Drosophila melanogaster LD27118p (Magi)

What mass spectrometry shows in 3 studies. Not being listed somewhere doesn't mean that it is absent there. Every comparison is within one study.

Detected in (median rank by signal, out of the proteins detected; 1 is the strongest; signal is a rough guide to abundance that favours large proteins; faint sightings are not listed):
- prepupa | #3900 of 6900 (1 study)

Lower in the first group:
- Drosophila S2R+ cells | Fl(2)d knockdown vs lacZ control knockdown | 1.5x (n=4)

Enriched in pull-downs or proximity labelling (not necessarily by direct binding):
- anti-GFP pull-downs from salivary glands of third instar Drosophila melanogaster larvae | MIM-Emerald pull-down vs yw control pull-down | 4.3x (n=4)